## Bzw2, eIF5-mimic protein 1 in Cricetulus griseus

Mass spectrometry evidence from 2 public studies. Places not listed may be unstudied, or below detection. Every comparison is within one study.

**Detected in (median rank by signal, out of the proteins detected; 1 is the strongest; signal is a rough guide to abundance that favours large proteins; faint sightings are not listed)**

• V79 cells | #660 of 2200 (1 study)
• CHO cells | #650 of 1100 (1 study)

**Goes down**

• concentrated feed (hyperosmolality) vs control medium addition, day 6, in CHO DP-12 cells in fed-batch suspension culture, day 6: 2.1x (n=4)